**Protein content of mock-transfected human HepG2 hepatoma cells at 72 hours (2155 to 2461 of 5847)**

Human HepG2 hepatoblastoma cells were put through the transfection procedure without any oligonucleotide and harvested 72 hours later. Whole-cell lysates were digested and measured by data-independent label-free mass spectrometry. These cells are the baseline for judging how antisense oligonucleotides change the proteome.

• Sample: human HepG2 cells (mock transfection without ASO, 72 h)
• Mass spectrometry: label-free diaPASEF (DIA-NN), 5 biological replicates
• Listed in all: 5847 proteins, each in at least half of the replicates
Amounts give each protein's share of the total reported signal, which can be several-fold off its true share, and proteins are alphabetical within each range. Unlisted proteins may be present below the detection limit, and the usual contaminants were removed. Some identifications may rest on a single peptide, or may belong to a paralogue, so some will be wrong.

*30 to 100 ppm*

| gene | protein name |
| --- | --- |
| AARS2 | Alanine--tRNA ligase, mitochondrial |
| ACOT9 | Acyl-coenzyme A thioesterase 9, mitochondrial |
| ACSL1 | Long-chain-fatty-acid--CoA ligase 1 |
| ACSL5 | Long-chain-fatty-acid--CoA ligase 5 |
| AGFG1 | Arf-GAP domain and FG repeat-containing protein 1 |
| AKAP9 | A-kinase anchor protein 9 |
| ALDH16A1 | Aldehyde dehydrogenase family 16 member A1 |
| ANK2 | Ankyrin-2 |
| AP1S1 | AP-1 complex subunit sigma-1A |
| AP3B2 | AP-3 complex subunit beta-2 |
| AP3S1 | AP-3 complex subunit sigma-1 |
| APC | Adenomatous polyposis coli protein |
| APOO | MICOS complex subunit MIC26 |
| ARAP1 | Arf-GAP with Rho-GAP domain, ANK repeat and PH domain-containing protein 1 |
| ARFGEF2 | Brefeldin A-inhibited guanine nucleotide-exchange protein 2 |
| ARPC1A | Actin-related protein 2/3 complex subunit 1A |
| ARPC5L | Actin-related protein 2/3 complex subunit 5-like protein |
| ARPP19 | cAMP-regulated phosphoprotein 19 |
| ARSL | Arylsulfatase L |
| ATP4A | Potassium-transporting ATPase alpha chain 1 |
| ATP6V1C1 | V-type proton ATPase subunit C 1 |
| ATP6V1F | V-type proton ATPase subunit F |
| ATR | Serine/threonine-protein kinase ATR |
| B4GALT5 | Beta-1,4-galactosyltransferase 5 |
| BAZ1A | Bromodomain adjacent to zinc finger domain protein 1A |
| BCL7A | B-cell CLL/lymphoma 7 protein family member A |
| BPHL | Serine hydrolase BPHL |
| BPNT2 | Golgi-resident adenosine 3',5'-bisphosphate 3'-phosphatase |
| C11orf54 | Ester hydrolase C11orf54 |
| C2orf72 | Uncharacterized protein C2orf72 |
| CARS2 | Probable cysteine--tRNA ligase, mitochondrial |
| CBFB | Core-binding factor subunit beta |
| CBR3 | Carbonyl reductase [NADPH] 3 |
| CCDC134 | Coiled-coil domain-containing protein 134 |
| CCDC6 | Coiled-coil domain-containing protein 6 |
| CD59 | CD59 glycoprotein |
| CDC73 | Parafibromin |
| CDK6 | Cyclin-dependent kinase 6 |
| CEACAM5 | Cell adhesion molecule CEACAM5 |
| CEBPZ | CCAAT/enhancer-binding protein zeta |
| CELF1 | CUGBP Elav-like family member 1 |
| CIAO2B | Cytosolic iron-sulfur assembly component 2B |
| CLIC6 | Chloride intracellular channel protein 6 |
| CLPX | ATP-dependent clpX-like chaperone, mitochondrial |
| CLTB | Clathrin light chain B |
| COG2 | Conserved oligomeric Golgi complex subunit 2 |
| COG5 | Conserved oligomeric Golgi complex subunit 5 |
| COPG2 | Coatomer subunit gamma-2 |
| COPS3 | COP9 signalosome complex subunit 3 |
| COPS7A | COP9 signalosome complex subunit 7a |
| COPS8 | COP9 signalosome complex subunit 8 |
| COQ8A | Atypical kinase COQ8A, mitochondrial |
| COQ9 | Ubiquinone biosynthesis protein COQ9, mitochondrial |
| CPD | Carboxypeptidase D |
| CPS1 | Carbamoyl-phosphate synthase [ammonia], mitochondrial |
| CPSF3 | Cleavage and polyadenylation specificity factor subunit 3 |
| CPSF7 | Cleavage and polyadenylation specificity factor subunit 7 |
| CPT2 | Carnitine O-palmitoyltransferase 2, mitochondrial |
| CRIPT | Cysteine-rich PDZ-binding protein |
| CSK | Tyrosine-protein kinase CSK |
| CSNK2A2 | Casein kinase II subunit alpha' |
| CSTF1 | Cleavage stimulation factor subunit 1 |
| CSTF3 | Cleavage stimulation factor subunit 3 |
| CTDP1 | RNA polymerase II subunit A C-terminal domain phosphatase |
| CTDSP1 | Carboxy-terminal domain RNA polymerase II polypeptide A small phosphatase 1 |
| CUL1 | Cullin-1 |
| CUL2 | Cullin-2 |
| CYFIP1 | Cytoplasmic FMR1-interacting protein 1 |
| CYFIP2 | Cytoplasmic FMR1-interacting protein 2 |
| CYP20A1 | Cytochrome P450 20A1 |
| DAP | Death-associated protein 1 |
| DDRGK1 | DDRGK domain-containing protein 1 |
| DDX56 | Probable ATP-dependent RNA helicase DDX56 |
| DIMT1 | Dimethyladenosine transferase |
| DNAAF5 | Dynein axonemal assembly factor 5 |
| DNAJA4 | DnaJ homolog subfamily A member 4 |
| DNPH1 | 5-hydroxymethyl-dUMP N-hydrolase |
| DPP4 | Dipeptidyl peptidase 4 |
| DRG2 | Developmentally-regulated GTP-binding protein 2 |
| ECHDC1 | Ethylmalonyl-CoA decarboxylase |
| EFHD1 | EF-hand domain-containing protein D1 |
| EHBP1 | EH domain-binding protein 1 |
| EIF2AK2 | Interferon-induced, double-stranded RNA-activated protein kinase |
| EIF2B2 | Translation initiation factor eIF2B subunit beta |
| EIF2B3 | Translation initiation factor eIF2B subunit gamma |
| ELOC | Elongin-C |
| ELP2 | Elongator complex protein 2 |
| ELP3 | Elongator complex protein 3 |
| EMC2 | ER membrane protein complex subunit 2 |
| EMD | Emerin |
| ENAH | Protein enabled homolog |
| EPHA2 | Ephrin type-A receptor 2 |
| EPPK1 | Epiplakin |
| ERAP1 | Endoplasmic reticulum aminopeptidase 1 |
| EXOSC2 | Exosome complex component RRP4 |
| FAM136A | Protein FAM136A |
| FITM2 | Acyl-coenzyme A diphosphatase FITM2 |
| FLII | Protein flightless-1 homolog |
| FN3KRP | Ketosamine-3-kinase |
| FTO | Alpha-ketoglutarate-dependent dioxygenase FTO |
| G3BP2 | Ras GTPase-activating protein-binding protein 2 |
| GALNT2 | Polypeptide N-acetylgalactosaminyltransferase 2 |
| GBF1 | Golgi-specific brefeldin A-resistance guanine nucleotide exchange factor 1 |
| GGCT | Gamma-glutamylcyclotransferase |
| GMFG | Glia maturation factor gamma |
| GMPPA | Mannose-1-phosphate guanylyltransferase regulatory subunit alpha |
| GOLGA2 | Golgin subfamily A member 2 |
| GOLGA4 | Golgin subfamily A member 4 |
| GRWD1 | Glutamate-rich WD repeat-containing protein 1 |
| H1-1 | Histone H1.1 |
| HARS2 | Histidine--tRNA ligase, mitochondrial |
| HCCS | Holocytochrome c-type synthase |
| HCFC1 | Host cell factor 1 |
| HDHD3 | Haloacid dehalogenase-like hydrolase domain-containing protein 3 |
| HEATR3 | HEAT repeat-containing protein 3 |
| HEXIM2 | Protein HEXIM2 |
| HNRNPH2 | Heterogeneous nuclear ribonucleoprotein H2 |
| HSPA14 | Heat shock 70 kDa protein 14 |
| HSPBP1 | Hsp70-binding protein 1 |
| HTATSF1 | 17S U2 SnRNP complex component HTATSF1 |
| IMP4 | U3 small nucleolar ribonucleoprotein protein IMP4 |
| JUP | Junction plakoglobin |
| KIF9 | Kinesin-like protein KIF9 |
| KPNA2 | Importin subunit alpha-1 |
| KRAS | GTPase KRas |
| LAD1 | Ladinin-1 |
| LIN28B | Protein lin-28 homolog B |
| LMO7 | LIM domain only protein 7 |
| LNPK | Endoplasmic reticulum junction formation protein lunapark |
| LPCAT2 | Lysophosphatidylcholine acyltransferase 2 |
| LRRC1 | Leucine-rich repeat-containing protein 1 |
| LRRC40 | Leucine-rich repeat-containing protein 40 |
| LRRFIP1 | Leucine-rich repeat flightless-interacting protein 1 |
| LSM14A | Protein LSM14 homolog A |
| MAD2L1 | Mitotic spindle assembly checkpoint protein MAD2A |
| MAGED2 | Melanoma-associated antigen D2 |
| MAK16 | Protein MAK16 homolog |
| MAP2K2 | Dual specificity mitogen-activated protein kinase kinase 2 |
| MAP4K4 | Mitogen-activated protein kinase kinase kinase kinase 4 |
| MAPRE2 | Microtubule-associated protein RP/EB family member 2 |
| MBNL2 | Muscleblind-like protein 2 |
| MCEE | Methylmalonyl-CoA epimerase, mitochondrial |
| MDN1 | Midasin |
| ME2 | NAD-dependent malic enzyme, mitochondrial |
| MGME1 | Mitochondrial genome maintenance exonuclease 1 |
| MMS19 | MMS19 nucleotide excision repair protein homolog |
| MOB1B | MOB kinase activator 1B |
| MOV10 | Helicase MOV-10 |
| MPZL1 | Myelin protein zero-like protein 1 |
| MRPL10 | Large ribosomal subunit protein uL10m |
| MRPL11 | Large ribosomal subunit protein uL11m |
| MRPL17 | Large ribosomal subunit protein bL17m |
| MRPL21 | Large ribosomal subunit protein bL21m |
| MRPL28 | Large ribosomal subunit protein bL28m |
| MRPL49 | Large ribosomal subunit protein mL49 |
| MRPS11 | Small ribosomal subunit protein uS11m |
| MT-CYB | Cytochrome b |
| MT-ND4 | NADH-ubiquinone oxidoreductase chain 4 |
| MTOR | Serine/threonine-protein kinase mTOR |
| NAA25 | N-alpha-acetyltransferase 25, NatB auxiliary subunit |
| NAE1 | NEDD8-activating enzyme E1 regulatory subunit |
| NAGPA | N-acetylglucosamine-1-phosphodiester alpha-N-acetylglucosaminidase |
| NAXE | NAD(P)H-hydrate epimerase |
| NCLN | BOS complex subunit NCLN |
| NCOA5 | Nuclear receptor coactivator 5 |
| NDRG1 | Protein NDRG1 |
| NDRG2 | Protein NDRG2 |
| NDUFA3 | NADH dehydrogenase [ubiquinone] 1 alpha subcomplex subunit 3 |
| NDUFB5 | NADH dehydrogenase [ubiquinone] 1 beta subcomplex subunit 5, mitochondrial |
| NELFB | Negative elongation factor B |
| NENF | Neudesin |
| NFU1 | NFU1 iron-sulfur cluster scaffold homolog, mitochondrial |
| NIF3L1 | NIF3-like protein 1 |
| NIT2 | Omega-amidase NIT2 |
| NLE1 | Notchless protein homolog 1 |
| NOL10 | Nucleolar protein 10 |
| NOLC1 | Nucleolar and coiled-body phosphoprotein 1 |
| NPTN | Neuroplastin |
| NRM | Nurim |
| NT5DC2 | 5'-nucleotidase domain-containing protein 2 |
| NUDCD2 | NudC domain-containing protein 2 |
| NUDT4 | Diphosphoinositol polyphosphate phosphohydrolase 2 |
| NUP160 | Nuclear pore complex protein Nup160 |
| NUP214 | Nuclear pore complex protein Nup214 |
| NUP37 | Nucleoporin Nup37 |
| NUP62 | Nuclear pore glycoprotein p62 |
| NUP85 | Nuclear pore complex protein Nup85 |
| OXA1L | Mitochondrial inner membrane protein OXA1L |
| PAF1 | RNA polymerase II-associated factor 1 homolog |
| PARN | Poly(A)-specific ribonuclease PARN |
| PCCA | Propionyl-CoA carboxylase alpha chain, mitochondrial |
| PCCB | Propionyl-CoA carboxylase beta chain, mitochondrial |
| PDF | Peptide deformylase, mitochondrial |
| PECR | Peroxisomal trans-2-enoyl-CoA reductase |
| PEG3 | Paternally-expressed gene 3 protein |
| PFKM | ATP-dependent 6-phosphofructokinase, muscle type |
| PGP | Glycerol-3-phosphate phosphatase |
| PHC2 | Polyhomeotic-like protein 2 |
| PHYHIPL | Phytanoyl-CoA hydroxylase-interacting protein-like |
| PIGU | GPI-anchor transamidase component PIGU |
| PIPOX | Peroxisomal sarcosine oxidase |
| PLBD2 | Putative phospholipase B-like 2 |
| PLD3 | 5'-3' exonuclease PLD3 |
| PLOD2 | Procollagen-lysine,2-oxoglutarate 5-dioxygenase 2 |
| PNO1 | RNA-binding protein PNO1 |
| POLE3 | DNA polymerase epsilon subunit 3 |
| POLR1D | DNA-directed RNA polymerases I and III subunit RPAC2 |
| PPFIBP2 | Liprin-beta-2 |
| PPIL3 | Peptidyl-prolyl cis-trans isomerase-like 3 |
| PPM1H | Protein phosphatase 1H |
| PPP2CA | Serine/threonine-protein phosphatase 2A catalytic subunit alpha isoform |
| PPP6C | Serine/threonine-protein phosphatase 6 catalytic subunit |
| PRCP | Lysosomal Pro-X carboxypeptidase |
| PREP | Prolyl endopeptidase |
| PRKAR2A | cAMP-dependent protein kinase type II-alpha regulatory subunit |
| PRNP | Major prion protein |
| PRORP | Mitochondrial ribonuclease P catalytic subunit |
| PRPF31 | U4/U6 small nuclear ribonucleoprotein Prp31 |
| PRPS1 | Ribose-phosphate pyrophosphokinase 1 |
| PRRC2C | Protein PRRC2C |
| PSIP1 | PC4 and SFRS1-interacting protein |
| PSMG1 | Proteasome assembly chaperone 1 |
| PTCD1 | Pentatricopeptide repeat-containing protein 1, mitochondrial |
| PTGES2 | Prostaglandin E synthase 2 |
| PUS7 | Pseudouridylate synthase 7 homolog |
| PYCR2 | Pyrroline-5-carboxylate reductase 2 |
| RAB21 | Ras-related protein Rab-21 |
| RAB4A | Ras-related protein Rab-4A |
| RABGGTB | Geranylgeranyl transferase type-2 subunit beta |
| RAD50 | DNA repair protein RAD50 |
| RAVER1 | Ribonucleoprotein PTB-binding 1 |
| RBM10 | RNA-binding protein 10 |
| RBM22 | Pre-mRNA-splicing factor RBM22 |
| RBP1 | Retinol-binding protein 1 |
| RCL1 | RNA 3'-terminal phosphate cyclase-like protein |
| RER1 | Protein RER1 |
| RGPD8 | RANBP2-like and GRIP domain-containing protein 8 |
| RPL29 | Large ribosomal subunit protein eL29 |
| RPL37A | Large ribosomal subunit protein eL43 |
| RRM1 | Ribonucleoside-diphosphate reductase large subunit |
| RWDD1 | RWD domain-containing protein 1 |
| SAAL1 | Protein SAAL1 |
| SCAMP3 | Secretory carrier-associated membrane protein 3 |
| SCO1 | Protein SCO1 homolog, mitochondrial |
| SCRIB | Protein scribble homolog |
| SDF2L1 | Stromal cell-derived factor 2-like protein 1 |
| SEC23IP | SEC23-interacting protein |
| SERPINF1 | Pigment epithelium-derived factor |
| SETSIP | Protein SETSIP |
| SF3B5 | Splicing factor 3B subunit 5 |
| SFXN3 | Sideroflexin-3 |
| SGSH | N-sulphoglucosamine sulphohydrolase |
| SLC2A14 | Solute carrier family 2, facilitated glucose transporter member 14 |
| SLC38A3 | Sodium-coupled neutral amino acid transporter 3 |
| SMAP | Small acidic protein |
| SMARCA4 | SWI/SNF-related matrix-associated actin-dependent regulator of chromatin subfamily A member 4 |
| SMARCB1 | SWI/SNF-related matrix-associated actin-dependent regulator of chromatin subfamily B member 1 |
| SMC2 | Structural maintenance of chromosomes protein 2 |
| SMNDC1 | Survival of motor neuron-related-splicing factor 30 |
| SNRPB2 | U2 small nuclear ribonucleoprotein B'' |
| SNX12 | Sorting nexin-12 |
| SNX9 | Sorting nexin-9 |
| SQLE | Squalene monooxygenase |
| SQOR | Sulfide:quinone oxidoreductase, mitochondrial |
| SRC | Proto-oncogene tyrosine-protein kinase Src |
| SRP19 | Signal recognition particle 19 kDa protein |
| SRRM1 | Serine/arginine repetitive matrix protein 1 |
| SSU72 | RNA polymerase II subunit A C-terminal domain phosphatase SSU72 |
| ST13P5 | Putative protein FAM10A5 |
| STK25 | Serine/threonine-protein kinase 25 |
| STOM | Stomatin |
| SYNJ2 | Synaptojanin-2 |
| TBC1D23 | TBC1 domain family member 23 |
| TBC1D4 | TBC1 domain family member 4 |
| TBCC | Tubulin-specific chaperone C |
| TFB2M | Dimethyladenosine transferase 2, mitochondrial |
| TFPI | Tissue factor pathway inhibitor |
| TJP1 | Tight junction protein 1 |
| TMED1 | Transmembrane emp24 domain-containing protein 1 |
| TOLLIP | Toll-interacting protein |
| TOR1AIP1 | Torsin-1A-interacting protein 1 |
| TP53I3 | Quinone oxidoreductase PIG3 |
| TRIM33 | E3 ubiquitin-protein ligase TRIM33 |
| TRIP10 | Cdc42-interacting protein 4 |
| TRIP13 | Pachytene checkpoint protein 2 homolog |
| TSR1 | Pre-rRNA-processing protein TSR1 homolog |
| TUBG1 | Tubulin gamma-1 chain |
| TXNL4A | Thioredoxin-like protein 4A |
| UAP1 | UDP-N-acetylhexosamine pyrophosphorylase |
| UBE3C | Ubiquitin-protein ligase E3C |
| UBQLN4 | Ubiquilin-4 |
| UBXN1 | UBX domain-containing protein 1 |
| UGGT2 | UDP-glucose:glycoprotein glucosyltransferase 2 |
| UQCC1 | Ubiquinol-cytochrome c reductase complex assembly factor 1 |
| USP39 | Ubiquitin carboxyl-terminal hydrolase 39 |
| UTP14A | U3 small nucleolar RNA-associated protein 14 homolog A |
| UTP6 | U3 small nucleolar RNA-associated protein 6 homolog |
| VASP | Vasodilator-stimulated phosphoprotein |
| VPS25 | Vacuolar protein-sorting-associated protein 25 |
| VRK1 | Serine/threonine-protein kinase VRK1 |
| WDR46 | WD repeat-containing protein 46 |
| YIPF3 | Protein YIPF3 |
| YIPF4 | Protein YIPF4 |
| YME1L1 | ATP-dependent zinc metalloprotease YME1L1 |
| ZC3H7A | Zinc finger CCCH domain-containing protein 7A |
| ZC3HAV1 | Zinc finger CCCH-type antiviral protein 1 |
| ZW10 | Centromere/kinetochore protein zw10 homolog |